== Arabidopsis thaliana TIM Triosephosphate isomerase, chloroplastic [Q9SKP6] ==

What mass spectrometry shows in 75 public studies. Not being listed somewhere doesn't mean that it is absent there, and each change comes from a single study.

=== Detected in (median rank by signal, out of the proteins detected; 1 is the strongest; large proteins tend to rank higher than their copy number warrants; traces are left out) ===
* shoot; no. 90 of 4100 (6 studies, 12 to 440)
* rosette; no. 91 of 2500 (5 studies, 36 to 150)
* cell suspension culture; no. 160 of 4800 (1 study)
* leaf; no. 120 of 2100 (17 studies, middle half 100 to 160)
* seedling (Arabidopsis thaliana with Actinacidiphila bryophytorum); no. 140 of 2400 (1 study)
* seedling (Arabidopsis thaliana with Actinacidiphila cocklensis); no. 140 of 2400 (1 study)
* seedling; no. 190 of 3800 (20 studies, middle half 130 to 250)
* leaf epidermis; no. 210 of 3700 (1 study)
* whole plant; no. 240 of 4600 (5 studies, 170 to 790)
* leaf epidermis (Arabidopsis thaliana with Fusarium graminearum); no. 270 of 3600 (1 study)
* root; no. 360 of 4800 (7 studies, 18 to 1400)
* cultured cells; no. 320 of 3500 (3 studies, 300 to 620)
* dry seed; no. 400 of 2800 (1 study)
* seed; no. 360 of 1400 (3 studies, 290 to 670)
* embryo; no. 420 of 1900 (1 study)
* leaf trichomes; no. 540 of 940 (1 study)
* mature pollen; no. 1100 of 3700 (1 study)

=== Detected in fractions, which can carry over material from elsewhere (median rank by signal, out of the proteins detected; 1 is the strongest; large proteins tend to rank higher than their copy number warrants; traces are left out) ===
* cell suspension culture, soluble fraction; no. 200 of 6000 (1 study)
* hypocotyl, cytosol; no. 160 of 2900 (1 study)
* leaf, chloroplasts; no. 130 of 1400 (1 study)
* leaf, ammonium sulfate fraction; no. 180 of 1300 (1 study)
* cotyledon, soluble fraction; no. 210 of 1800 (1 study)
* seedling, heat-stable proteome; no. 150 of 650 (1 study)
* leaf, membranes; no. 300 of 2000 (2 studies, 190 to 410)
* seed, monosomes; no. 530 of 6300 (1 study)
* leaf, apoplastic fluid; no. 270 of 1300 (1 study)
* leaf apoplast, apoplastic fluid; no. 400 of 1800 (1 study)
* leaf apoplast, apoplastic fluid (Arabidopsis thaliana with Albugo laibachii); no. 430 of 2000 (1 study)
* shoot, thylakoids; no. 700 of 2600 (1 study)
* seed, polysomes; no. 1500 of 5300 (1 study)

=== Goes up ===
* 72 h vs 48 h after imbibition — seeds of Arabidopsis thaliana Col-0 — 2-fold (n=3)
* 24 h white light vs 0 h (etiolated) — whole seedlings of Arabidopsis thaliana Col-0 grown 3 days in the dark — 1.9-fold (n=3)
* 48 h white light vs 0 h (etiolated) — whole seedlings of Arabidopsis thaliana Col-0 grown 3 days in the dark — 2.5-fold (n=3)
* 72 h white light vs 0 h (etiolated) — whole seedlings of Arabidopsis thaliana Col-0 grown 3 days in the dark — 3.3-fold (n=3)
* 96 h white light vs 0 h (etiolated) — whole seedlings of Arabidopsis thaliana Col-0 grown 3 days in the dark — 3.6-fold (n=3)
* snap33-1 mutant vs wild type — 12-day-old Arabidopsis thaliana seedlings — 3.3-fold (n=3)
* light-grown vs dark-grown — Arabidopsis thaliana cell suspension cultures — 1.8-fold (n=4)

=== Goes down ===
* phosphate vs phosphate-starved — Arabidopsis thaliana suspension cell cultures — 1.7-fold (n=4)
* lincomycin vs untreated, in Col-0 — 6-day-old Arabidopsis thaliana Col-0 seedlings — 3.2-fold (n=3)
* lincomycin vs untreated, in gun1-102 mutant — 6-day-old Arabidopsis thaliana gun1-102 mutant seedlings — 3.3-fold (n=3)
* var1-1 mutant vs wild type, under cold stress at 12 °C — whole Arabidopsis thaliana plants — 1.9-fold (n=3)
* nitrogen starvation vs control with nitrogen, in atg5 knockout — Arabidopsis thaliana plants — 1.8-fold (n=4)

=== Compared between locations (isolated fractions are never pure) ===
* purified trichomes vs trichome-depleted leaf — Arabidopsis thaliana — 14-fold lower (n=4)